## Cenpe (Centromere-associated protein E) in Mus musculus [Q6RT24]

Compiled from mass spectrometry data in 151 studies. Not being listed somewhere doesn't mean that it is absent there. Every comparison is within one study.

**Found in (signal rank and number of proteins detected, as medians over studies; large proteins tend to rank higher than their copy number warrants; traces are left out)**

• calvaria — rank 190 of 4600 (1 study)
• MH22a cells — rank 630 of 6300 (1 study)
• E0771 cells — rank 660 of 6000 (1 study)
• Th17 cells — rank 680 of 6000 (1 study)
• B16-F10 cells — rank 860 of 7400 (1 study)
• ML-1 cells — rank 830 of 7000 (1 study)
• J774A.1 cells (Mus musculus with Mycobacterium smegmatis) — rank 220 of 430 (1 study)
• calvarial osteoblasts — rank 910 of 4800 (1 study)
• late 2-cell embryo — rank 1200 of 5200 (2 studies)
• fetal liver HSPCs — rank 1000 of 3800 (1 study)
• 1-cell embryo — rank 850 of 2500 (1 study)
• 2-cell embryo — rank 870 of 2200 (1 study)
• late 1-cell embryo — rank 1400 of 5200 (2 studies)
• cortical GFP-negative cells — rank 1200 of 3900 (2 studies, 730 to 1700)
• femur — rank 1600 of 6200 (1 study)
• 8-cell embryo — rank 1300 of 3900 (2 studies, 1000 to 1500)
• MII oocytes — rank 1500 of 5200 (3 studies, 1300 to 1700)
• 4-cell embryo — rank 1300 of 3600 (2 studies, 1200 to 1400)
• Th2 cells — rank 1900 of 7200 (2 studies, 1500 to 2200)
• bone marrow-derived macrophages — rank 1800 of 6200 (6 studies, 880 to 4400)
• embryo head — rank 2000 of 7400 (1 study)
• spermatogonia — rank 1900 of 5900 (2 studies, 1500 to 2200)
• somites — rank 2200 of 7500 (1 study)
• embryo — rank 1900 of 5400 (2 studies, 1600 to 2300)
• anterior presomitic mesoderm — rank 2300 of 7500 (1 study)
• MIN6 cells — rank 2500 of 8300 (1 study)
• forearm bone — rank 2200 of 6400 (1 study)
• mIMCD-3 cells — rank 1900 of 4700 (1 study)
• bone marrow inflammatory monocytes — rank 2300 of 6700 (1 study)
• spermatocytes — rank 2400 of 7000 (1 study)
• posterior presomitic mesoderm — rank 2500 of 7400 (1 study)
• round spermatids — rank 2400 of 7000 (1 study)
• CD8+ T cells — rank 2400 of 6900 (7 studies, 1300 to 3800)
• testis — rank 2800 of 8400 (5 studies, 1100 to 5500)
• embryonic fibroblasts — rank 2500 of 6400 (14 studies, middle half 1600 to 3500)
• ovary — rank 2400 of 5900 (1 study)
• blood progenitor cells — rank 3000 of 8300 (1 study)
• NIH-3T3 cells — rank 2700 of 6800 (3 studies, 1200 to 3400)
• head — rank 2500 of 5800 (1 study)
• osteoclasts — rank 2000 of 3500 (1 study)
• MutuDC cells — rank 2700 of 6400 (1 study)
• lung adenocarcinoma cells — rank 2500 of 5500 (1 study)
• embryonic stem cells — rank 2500 of 5100 (20 studies, middle half 2200 to 2900)
• J774A.1 cells — rank 2000 of 3200 (2 studies, 190 to 3800)
• oocytes — rank 2100 of 3700 (3 studies, 570 to 2500)
• pelvis — rank 2800 of 6100 (1 study)
• lymph node T cells — rank 3000 of 7000 (1 study)
• B cells — rank 3200 of 7500 (1 study)
• IMG microglial cells — rank 3500 of 8300 (1 study)
• gastruloids — rank 3000 of 5500 (1 study)
• skeletal muscle — rank 2700 of 4600 (1 study)
• fibroblasts — rank 2800 of 4800 (1 study)
• cytotoxic T cells — rank 3300 of 6700 (4 studies, 2700 to 3600)
• frontal cortex — rank 2700 of 4200 (1 study)
• spinal cord neural stem cells — rank 3100 of 5400 (1 study)
• Pfa1 cells — rank 2700 of 4100 (1 study)
• jejunum — rank 3700 of 7600 (2 studies, 1900 to 5600)
• activated splenocytes — rank 3000 of 5000 (1 study)
• Ba/F3 cells — rank 3100 of 5300 (2 studies, 3000 to 3300)
• thymus — rank 3800 of 8000 (1 study)
• full-grown oocytes — rank 2800 of 4200 (1 study)
• CD4+ T cells — rank 3800 of 7200 (4 studies, 2200 to 4300)
• activated CD4+ T cells — rank 3100 of 4800 (1 study)
• heart left ventricle — rank 2900 of 4200 (1 study)
• immortalized bone marrow-derived macrophages — rank 3300 of 5100 (1 study)
• liver sinusoidal endothelial cells — rank 3800 of 6500 (1 study)
• CGR8 cells — rank 3700 of 6000 (1 study)
• NSC-34 cells — rank 3800 of 6300 (1 study)
• iKras PDAC cells — rank 3500 of 5100 (1 study)
• N9 microglia — rank 4000 of 6300 (1 study)
• colon epithelial cells — rank 4000 of 6200 (2 studies, 2900 to 5100)
• tenocytes — rank 4100 of 6200 (1 study)
• pluripotent stem cells — rank 4400 of 7000 (1 study)
• striatum — rank 4700 of 7800 (1 study)
• mini-oocytes — rank 4100 of 6000 (1 study)
• liver — rank 4700 of 7400 (4 studies, 4500 to 5000)
• spinal cord — rank 4600 of 6900 (1 study)
• cerebral cortex — rank 4500 of 6800 (1 study)
• Hepa 1-6 cells — rank 4900 of 7800 (1 study)
• spleen — rank 5100 of 8600 (3 studies, 2500 to 5300)
• T cells — rank 5000 of 7400 (1 study)

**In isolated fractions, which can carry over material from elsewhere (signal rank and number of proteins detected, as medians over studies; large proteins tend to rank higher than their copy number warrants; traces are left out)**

• embryonic stem cells, mitotic chromosomes — rank 79 of 3100 (1 study)
• cerebellum, synaptic membranes — rank 200 of 3000 (1 study)
• prefrontal cortex, synaptic membranes — rank 560 of 3100 (1 study)
• striatum, synaptic membranes — rank 760 of 3000 (1 study)
• hippocampus, synaptic membranes — rank 760 of 2900 (1 study)
• pluripotent stem cells, chromatin — rank 1600 of 5600 (1 study)

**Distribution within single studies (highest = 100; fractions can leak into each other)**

• MII oocytes 100, late 2-cell embryo 99, late 1-cell embryo 92, 8-cell embryo 86, down to blastocyst 45
• fractions of neural stem cells: nucleus 100, whole 33, cytosol 29
• fractions of 4T1 cells: blebbisomes 100, small extracellular vesicles 26, large extracellular vesicles 22

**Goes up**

• splenic follicular B cells from mice, sorted and activated in culture with anti-IgM and IL-4 for 24 h; Myc knockout vs control: 6.5x (n=3)
• B cells purified from lymph nodes of adult C57BL/6 mice; anti-CD40 + IL-4 (40 h) vs naive: quantified only in CD40 + IL-4 (n=3)
• B cells purified from lymph nodes of adult C57BL/6 mice; anti-IgM (40 h) vs naive: quantified only in IgM (n=3)
• B cells purified from lymph nodes of adult C57BL/6 mice; anti-IgM + anti-CD40 (40 h) vs naive: quantified only in IgM + CD40 (n=3)
• B cells purified from lymph nodes of adult C57BL/6 mice; anti-IgM + anti-CD40 + IL-4 (40 h) vs naive: quantified only in IgM + CD40 + IL-4 (n=3)
• B cells purified from lymph nodes of adult C57BL/6 mice; anti-IgM + IL-4 (40 h) vs naive: quantified only in IgM + IL-4 (n=3)
• mouse C3H10T1/2 cells; Acly shRNA knockdown vs control: 1.9x (n=3)
• activated OT-1 CD8 T cells expanded in culture from mouse lymph nodes, fixed and sorted by cell cycle phase; S phase vs late G1 phase: 2.7x (n=3)
• activated OT-1 CD8 T cells expanded in culture from mouse lymph nodes, fixed and sorted by cell cycle phase; G2 and M phase vs late G1 phase: 4.3x (n=3)
• EpCAM+ colonic epithelial cells sorted from distal colon of C57BL/6 mice; wild-type C. rodentium-attached cells (6 dpi) vs uninfected: 1.6x (n=3)
• EpCAM+ colonic epithelial cells sorted from distal colon of C57BL/6 mice; CRM12 C. rodentium-attached cells (6 dpi) vs uninfected: 1.5x (n=3)
• mouse E14Tg2a embryonic stem cells; 2iL to serum/LIF for 1 day vs 2iL: 1.5x (n=3)
• mouse E14 embryonic stem cells, fixed and sorted by cell cycle phase; G2 and M phase vs G1 phase: 2.6x (n=3)
• mouse iKras pancreatic ductal adenocarcinoma cells; Kras G12D induction (doxycycline 24 h) vs uninduced: 2x (n=2)
• mouse kidney medullary (KM) cells; ethanol vs untreated, in Bbs4 knockout cells: quantified only in Bbs4 KO EtOH (n=3)
• mouse NIH3T3 fibroblasts, fixed and sorted by cell cycle phase; G2 and M phase vs G1 phase: 4.6x (n=4)
• mouse RAW264.7 macrophage cells; heat stress vs control: 2x (n=3)
• murine T cells; hypoxia vs normoxia, wild type: 1.6x (n=4)

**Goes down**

• splenic CD23+ B cells from mice, purified and stimulated in vitro; TLR9 ligand added vs none, in Rock1 knockout B cells stimulated with anti-IgM and anti-CD40: 1.4x (n=4)
• subcellular fractions of mouse Ba/F3 cells expressing FLT3-ITD in the juxtamembrane domain; midostaurin (100 nM, 24 h) vs untreated: 2.7x (n=3)
• EpCAM+ colonic epithelial cells sorted from distal colon of C57BL/6 mice; C. rodentium-attached vs non-attached cells, wild-type infection at 6 dpi: 1.7x (n=3)
• cultured early preimplantation embryos of mice; cycloheximide (9 h) vs untreated (9 h): 5.3x (n=2)
• cultured early preimplantation embryos of mice; cycloheximide (12 h) vs untreated (12 h): 9.2x (n=2)
• mouse EPP2 pancreatic cancer cells with doxycycline-induced Cas9; Ctu1 knockout vs control, both with 50 nM rapamycin: 1.5x (n=5)
• mouse EPP2 pancreatic cancer cells with doxycycline-induced Cas9; Elp3 knockout vs control, both with 50 nM rapamycin: 1.7x (n=5)
• mouse EPP2 pancreatic cancer cells with doxycycline-induced Cas9; 50 nM rapamycin (40 h) vs DMSO in Ctu1 knockout cells: 1.8x (n=5)
• mouse EPP2 pancreatic cancer cells with doxycycline-induced Cas9; 50 nM rapamycin (40 h) vs DMSO in Elp3 knockout cells: 1.7x (n=5)
• mouse embryonic stem cell-derived gastruloids; 120 h vs 0 h: 1.5x (n=3)
• macrophages differentiated in culture from mouse Hoxb8 progenitors with M-CSF; poly(I:C) (10 µg/ml, 24 h) vs untrained: 1.5x (n=4)
• cultured primary mouse mast cells; IL-4 vs untreated: 2.7x (n=4)
• cultured primary mouse mast cells; IL-4 and IL-33 vs untreated: 1.5x (n=4)
• oocyte-like cells (mini-oocytes) induced in culture from mouse embryonic stem cells vs fully grown oocytes collected from ovaries of mice; 4F mini-oocytes (day 21) vs in vivo fully grown oocytes: 2.1x (n=3)
• oocyte-like cells (mini-oocytes) induced in culture from mouse embryonic stem cells vs fully grown oocytes collected from ovaries of mice; 8F mini-oocytes (day 21) vs in vivo fully grown oocytes: 4.9x (n=3)
• MutuDC dendritic cell line from mouse; CpG vs mock: 4.7x (n=3)
• MutuDC dendritic cell line from mouse; bafilomycin A1 vs mock: 1.6x (n=3)
• RAW264.7-Dox-Cas9 mouse macrophage cells with Cas9 induced by doxycycline; LPS vs untreated, in ROSA control knockout cells: 2.7x (n=3)
• spleen of C57BL/6J mice; 4 weeks vs 1 week of age: 3x (n=10)

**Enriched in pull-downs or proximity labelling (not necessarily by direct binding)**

• streptavidin pull-downs of biotinylated proteins from cortex of adult mice with astrocyte-specific AAV expression; astrocyte TurboID pull-down vs tdTomato control pull-down, both PBS-injected: 2.8x (n=3)
• anti-GR ChIP pull-downs from mouse embryonic fibroblasts; anti-GR pull-down vs IgG pull-down, in wild-type cells: quantified only in wild-type GR (n=3)
• streptavidin pull-downs of BirA*-fusion proximity labeling in mouse embryonic fibroblasts (MEFs); BirA*-Roquin-1 pull-down vs BirA* alone: 14x (n=4)
• anti-FLAG pull-downs from Eif4a2-knockout mouse embryonic stem cells; FLAG-Eif4a2 isoform 1 pull-down vs empty FLAG vector: quantified only in Eif4a2 iso1 (n=3)
• anti-FLAG pull-downs from Eif4a2-knockout mouse embryonic stem cells; FLAG-Eif4a2 PTC pull-down vs empty FLAG vector: quantified only in Eif4a2 PTC (n=3)
• streptavidin pull-downs of biotinylated proteins from mouse im-PSC-C2 pancreatic fibroblasts; BirA*-p130Cas proximity labelling vs BirA* alone: quantified only in p130Cas bait (n=3)

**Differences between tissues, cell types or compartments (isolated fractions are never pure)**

• Mus musculus synaptic membranes; cerebellum vs hippocampus, males: 3.1x higher (n=4)
• mouse neural stem cells; nucleus vs whole cell input: 3.1x higher (n=4)
• mouse neural stem cells; nucleus vs cytosol: 3.4x higher (n=4)

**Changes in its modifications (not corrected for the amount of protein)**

• S2383 phosphorylation (Q6RT24): mouse NIH3T3 cell clones stably expressing human Erk1; day 3 vs day 1 after plating, wild-type Erk1: 4.4x lower (n=3)
• S2383 phosphorylation (Q6RT24): mouse NIH3T3 cell clones stably expressing human Erk1; day 3 vs day 1 after plating, Erk1 R84H: 6.3x lower (n=3)
• S2383 phosphorylation (Q6RT24): mouse NIH3T3 cell clones stably expressing human Erk1; day 3 vs day 1 after plating, Erk1 R84S: 4.1x lower (n=3)
• S2414 phosphorylation (Q6RT24): ULK1/ULK2 double knockout mouse embryonic fibroblasts; HBSS starvation (1 h) vs fed DMEM, in ULK1-re-expressing cells: 2.2x lower (n=5)
• S2426 phosphorylation (Q6RT24): mouse Ba/F3 pro-B cells expressing JAK2; EPO vs untreated, wild-type JAK2: 2.5x higher (n=4)
• S2426 phosphorylation (Q6RT24): mouse Ba/F3 pro-B cells expressing JAK2; ruxolitinib and EPO vs EPO alone, wild-type JAK2: 7.1x lower (n=4)
• S2426 phosphorylation (Q6RT24): mouse Ba/F3 pro-B cells expressing JAK2 V617F; MEK inhibitor vs DMSO: 3.6x lower (n=4)
• S2426 phosphorylation (Q6RT24): mouse Ba/F3 pro-B cells expressing JAK2 V617F; Ybx1 shRNA knockdown vs non-targeting shRNA: 1.9x lower (n=4)